Title: F-actin-capping protein subunit beta (A0A147BUX4), Ixodes ricinus

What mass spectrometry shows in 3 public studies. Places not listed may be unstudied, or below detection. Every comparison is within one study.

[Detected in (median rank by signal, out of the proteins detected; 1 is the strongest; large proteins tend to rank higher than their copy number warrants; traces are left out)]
• midgut  #520 of 930 (2 studies, 500 to 540)

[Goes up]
• two days of feeding vs unfed [midgut of Ixodes ricinus nymphs]: 1.6x (n=3)
• fully fed vs unfed [midgut of Ixodes ricinus nymphs]: 1.9x (n=3)